# Protein content of mock-infected pig monocyte-derived macrophages

Blood monocytes from domestic pigs were selected for CD172a and differentiated into macrophages in culture with GM-CSF. These mock-infected cells were the uninfected reference in a dynamic SILAC study of virus-induced host shutoff. They were switched to medium containing heavy lysine and arginine for 24 hours and then lysed whole.

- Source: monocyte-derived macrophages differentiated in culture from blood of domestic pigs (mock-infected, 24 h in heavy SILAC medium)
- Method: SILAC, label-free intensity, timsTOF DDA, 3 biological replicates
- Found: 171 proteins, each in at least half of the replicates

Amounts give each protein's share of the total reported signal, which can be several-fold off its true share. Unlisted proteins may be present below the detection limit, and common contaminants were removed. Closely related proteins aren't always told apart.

- ACTB – Actin, cytoplasmic 1 — 19%
- VIM – Vimentin — 12%
- GAPDH – Glyceraldehyde-3-phosphate dehydrogenase — 5.2%
- PPIA – Peptidyl-prolyl cis-trans isomerase A — 3.9%
- CFL1 – Cofilin-1 — 3.4%
- TUBA1B – Tubulin alpha-1B chain — 3%
- ARG1 – Arginase-1 — 3%
- LDHA – L-lactate dehydrogenase A chain — 2.7%
- TUBB – Tubulin beta chain — 2.3%
- TMSB10 – Thymosin beta-10 — 2.1%
- CTSB – Cathepsin B — 1.9%
- IFI30 – Gamma-interferon-inducible-lysosomal thiol reductase — 1.7%
- GPI – Glucose-6-phosphate isomerase — 1.7%
- TALDO1 – Transaldolase — 1.3%
- TMSB4 – Thymosin beta-4 — 1.3%
- LDHB – L-lactate dehydrogenase B chain — 1.2%
- ATP5F1A – ATP synthase F(1) complex subunit alpha, mitochondrial — 1.1%
- CALR – Calreticulin — 0.95%
- ALDH2 – Aldehyde dehydrogenase, mitochondrial — 0.93%
- GLRX – Glutaredoxin-1 — 0.91%
- NME2 – Nucleoside diphosphate kinase B — 0.78%
- RPS12 – Small ribosomal subunit protein eS12 — 0.64%
- RPSA – Small ribosomal subunit protein uS2 — 0.64%
- CSTB – Cystatin-B — 0.63%
- RPLP0 – Large ribosomal subunit protein uL10 — 0.62%
- MIF – Macrophage migration inhibitory factor — 0.61%
- VDAC2 – Non-selective voltage-gated ion channel VDAC2 — 0.61%
- RPL23 – Large ribosomal subunit protein uL14 — 0.58%
- CTSH – Pro-cathepsin H — 0.56%
- MDH1 – Malate dehydrogenase, cytoplasmic — 0.55%
- RACK1 – Small ribosomal subunit protein RACK1 — 0.5%
- RPS18 – Small ribosomal subunit protein uS13 — 0.49%
- OSTF1 – Osteoclast-stimulating factor 1 — 0.47%
- DBI – Acyl-CoA-binding protein — 0.47%
- NPC2 – NPC intracellular cholesterol transporter 2 — 0.47%
- PRDX6 – Peroxiredoxin-6 — 0.45%
- RPL6 – Large ribosomal subunit protein eL6 — 0.45%
- RPL27 – Large ribosomal subunit protein eL27 — 0.44%
- RPL21 – Large ribosomal subunit protein eL21 — 0.41%
- DDX39B – Spliceosome RNA helicase DDX39B — 0.41%
- EEF1B – Elongation factor 1-beta — 0.4%
- RPL32 – Large ribosomal subunit protein eL32 — 0.33%
- RPL3 – Large ribosomal subunit protein uL3 — 0.33%
- RPL22 – Large ribosomal subunit protein eL22 — 0.33%
- FCER1G – High affinity immunoglobulin epsilon receptor subunit gamma — 0.32%
- SRSF2 – Serine/arginine-rich splicing factor 2 — 0.32%
- HEBP1 – Heme-binding protein 1 — 0.31%
- RPL35 – Large ribosomal subunit protein uL29 — 0.31%
- RPS17 – Small ribosomal subunit protein eS17 — 0.29%
- VDAC1 – Non-selective voltage-gated ion channel VDAC1 — 0.29%
- ALDH9A1 – 4-trimethylaminobutyraldehyde dehydrogenase — 0.29%
- HADH – Hydroxyacyl-coenzyme A dehydrogenase, mitochondrial — 0.28%
- CS – Citrate synthase, mitochondrial — 0.28%
- B2M – Beta-2-microglobulin — 0.28%
- RPL31 – Large ribosomal subunit protein eL31 — 0.27%
- SRSF1 – Serine/arginine-rich splicing factor 1 — 0.26%
- TPM4 – Tropomyosin alpha-4 chain — 0.26%
- LAP3 – Cytosol aminopeptidase — 0.25%
- SAR1A – Small COPII coat GTPase SAR1A — 0.24%
- RPS28 – Small ribosomal subunit protein eS28 — 0.24%
- S100A11 – Protein S100-A11 — 0.23%
- OXCT1 – Succinyl-CoA:3-ketoacid coenzyme A transferase 1, mitochondrial — 0.22%
- ACADM – Medium-chain specific acyl-CoA dehydrogenase, mitochondrial — 0.21%
- CAPZA2 – F-actin-capping protein subunit alpha-2 — 0.21%
- ARF6 – ADP-ribosylation factor 6 — 0.21%
- ATP5MF – ATP synthase F(0) complex subunit f, mitochondrial — 0.21%
- RPL34 – Large ribosomal subunit protein eL34 — 0.2%
- DAD1 – Dolichyl-diphosphooligosaccharide--protein glycosyltransferase subunit DAD1 — 0.19%
- RPL29 – Large ribosomal subunit protein eL29 — 0.19%
- FABP3 – Fatty acid-binding protein, heart — 0.18%
- STAT1 – Signal transducer and activator of transcription 1 — 0.17%
- MGST1 – Microsomal glutathione S-transferase 1 — 0.17%
- ATP2A2 – Sarcoplasmic/endoplasmic reticulum calcium ATPase 2 — 0.17%
- GUSB – Beta-glucuronidase — 0.16%
- AZU1 – Azurocidin — 0.16%
- HPRT1 – Hypoxanthine-guanine phosphoribosyltransferase — 0.16%
- MT-ATP8 – ATP synthase F(0) complex subunit 8 — 0.16%
- HSPA1B – Heat shock 70 kDa protein 1B — 0.16%
- ESD – S-formylglutathione hydrolase — 0.16%
- SUMO2 – Small ubiquitin-related modifier 2 — 0.15%
- RAP2A – Ras-related protein Rap-2a — 0.15%
- FH – Fumarate hydratase, mitochondrial — 0.15%
- EIF4A3 – Eukaryotic initiation factor 4A-III — 0.15%
- EIF2S1 – Eukaryotic translation initiation factor 2 subunit 1 — 0.15%
- VCL – Vinculin — 0.14%
- HADHA – Trifunctional enzyme subunit alpha, mitochondrial — 0.14%
- PPP2CA – Serine/threonine-protein phosphatase 2A catalytic subunit alpha isoform — 0.14%
- B263R_Arm — 0.13%
- GUCY2C – Guanylyl cyclase C — 0.13%
- SDHA – Succinate dehydrogenase [ubiquinone] flavoprotein subunit, mitochondrial — 0.13%
- ETFB – Electron transfer flavoprotein subunit beta — 0.12%
- ACTR1A – Alpha-centractin — 0.12%
- PSMC5 – 26S proteasome regulatory subunit 8 — 0.12%
- ATP5ME – ATP synthase F(0) complex subunit e, mitochondrial — 0.12%
- GSTO1 – Glutathione S-transferase omega-1 — 0.12%
- DCTN2 – Dynactin subunit 2 — 0.11%
- COX5B – Cytochrome c oxidase subunit 5B, mitochondrial — 0.1%
- RPS15 – Small ribosomal subunit protein uS19 — 0.1%
- DHDH – Trans-1,2-dihydrobenzene-1,2-diol dehydrogenase — 0.098%
- PREP – Prolyl endopeptidase — 0.095%
- LAMTOR5 – Ragulator complex protein LAMTOR5 — 0.093%
- COPS4 – COP9 signalosome complex subunit 4 — 0.093%
- STMN1 – Stathmin — 0.091%
- ATP1B1 – Sodium/potassium-transporting ATPase subunit beta-1 — 0.089%
- ACP1 – Low molecular weight phosphotyrosine protein phosphatase — 0.089%
- CYCS – Cytochrome c — 0.076%
- CMPK1 – UMP-CMP kinase — 0.073%
- ACADL – Long-chain specific acyl-CoA dehydrogenase, mitochondrial — 0.072%
- GPX4 – Phospholipid hydroperoxide glutathione peroxidase — 0.072%
- ATP2A3 – Sarcoplasmic/endoplasmic reticulum calcium ATPase 3 — 0.071%
- FLOT1 – Flotillin-1 — 0.071%
- GOT1 – Aspartate aminotransferase, cytoplasmic — 0.07%
- ABCF1 – ATP-binding cassette sub-family F member 1 — 0.069%
- PPP2R2A – Serine/threonine-protein phosphatase 2A 55 kDa regulatory subunit B alpha isoform — 0.062%
- GNAQ – Guanine nucleotide-binding protein G(q) subunit alpha — 0.062%
- SDHC – Succinate dehydrogenase cytochrome b560 subunit, mitochondrial — 0.06%
- MT-ND5 – NADH-ubiquinone oxidoreductase chain 5 — 0.055%, detected in 2 of 3
- CNPY3 – Protein canopy homolog 3 — 0.054%
- DCTN1 – Dynactin subunit 1 — 0.054%
- CYB5A – Cytochrome b5 — 0.053%
- PPP1CB – Serine/threonine-protein phosphatase PP1-beta catalytic subunit — 0.052%
- SFXN1 – Sideroflexin-1 — 0.051%
- DPM1 – Dolichol-phosphate mannosyltransferase subunit 1 — 0.048%
- SAR1B – Small COPII coat GTPase SAR1B — 0.048%
- DHRS4 – Dehydrogenase/reductase SDR family member 4 — 0.047%
- RAB5A – Ras-related protein Rab-5A — 0.047%
- RNF114 – E3 ubiquitin-protein ligase RNF114 — 0.042%
- TFAM – Transcription factor A, mitochondrial — 0.04%
- GATM – Glycine amidinotransferase, mitochondrial — 0.04%
- PSMB7 – Proteasome subunit beta type-7 — 0.039%
- CMLKR1 – Chemerin-like receptor 1 — 0.037%
- KMO – Kynurenine 3-monooxygenase — 0.034%
- NAMPT – Nicotinamide phosphoribosyltransferase — 0.032%
- DCPS – m7GpppX diphosphatase — 0.031%
- CSNK2B – Casein kinase II subunit beta — 0.031%
- SELENOF – Selenoprotein F — 0.029%
- PGRMC1 – Membrane-associated progesterone receptor component 1 — 0.029%
- RAE1 – mRNA export factor — 0.028%
- NRAS – GTPase NRas — 0.028%
- FBP1 – Fructose-1,6-bisphosphatase 1 — 0.028%
- ATP5IF1 – ATPase inhibitor, mitochondrial — 0.025%
- Q28987 – Cystatin-A8 — 0.025%
- IKBKG – NF-kappa-B essential modulator — 0.023%, detected in 2 of 3
- ARL6IP5 – PRA1 family protein 3 — 0.022%
- CLEC5A – C-type lectin domain family 5 member A — 0.021%, detected in 2 of 3
- ADAM10 – Disintegrin and metalloproteinase domain-containing protein 10 — 0.021%
- MT-ND2 – NADH-ubiquinone oxidoreductase chain 2 — 0.021%
- MT-CO1 – Cytochrome c oxidase subunit 1 — 0.02%
- FABP4 – Fatty acid-binding protein, adipocyte — 0.02%
- MT-ATP6 – ATP synthase F(0) complex subunit a — 0.02%
- NTAN1 – Protein N-terminal asparagine amidohydrolase — 0.019%
- SCAMP1 – Secretory carrier-associated membrane protein 1 — 0.017%, detected in 2 of 3
- PHGDH – D-3-phosphoglycerate dehydrogenase — 0.016%
- SAT2 – Thialysine N-epsilon-acetyltransferase — 0.016%, detected in 2 of 3
- PCCB – Propionyl-CoA carboxylase beta chain, mitochondrial — 0.015%
- TMCO1 – Calcium load-activated calcium channel — 0.014%, detected in 2 of 3
- DPP4 – Dipeptidyl peptidase 4 — 0.013%, detected in 2 of 3
- DCTN4 – Dynactin subunit 4 — 0.012%, detected in 2 of 3
- COASY – Bifunctional coenzyme A synthase — 0.011%, detected in 2 of 3
- ACTR10 – Actin-related protein 10 — 0.011%, detected in 2 of 3
- ARAF – Serine/threonine-protein kinase A-Raf — 0.01%, detected in 2 of 3
- ACP5 – Tartrate-resistant acid phosphatase type 5 — 0.0097%, detected in 2 of 3
- TES – Testin — 0.0085%, detected in 2 of 3
- GGTA1 – N-acetyllactosaminide alpha-1,3-galactosyltransferase — 0.0084%, detected in 2 of 3
- TOP2A – DNA topoisomerase 2-alpha — 0.0076%
- BID – BH3-interacting domain death agonist — 0.0063%, detected in 2 of 3
- NRM – Nurim — 0.006%, detected in 2 of 3
- DCTN6 – Dynactin subunit 6 — 0.0036%, detected in 2 of 3
- SELENOS – Selenoprotein S — 0.0034%, detected in 2 of 3
- DHX16 – Pre-mRNA-splicing factor ATP-dependent RNA helicase DHX16 — 0.0033%, detected in 2 of 3
- MOCS3 – Adenylyltransferase and sulfurtransferase MOCS3 — 0.0027%, detected in 2 of 3

Cytoskeletal proteins (cytoplasmic actin, vimentin, tubulins, cofilin) and glycolytic enzymes lead the list, with lysosomal proteases (cathepsins B and H) and IFI30 also prominent, as expected for phagocytic cells. Arginase-1 ranks high. Values are shares of total protein intensity, not amounts, and combine pre-existing and newly made protein.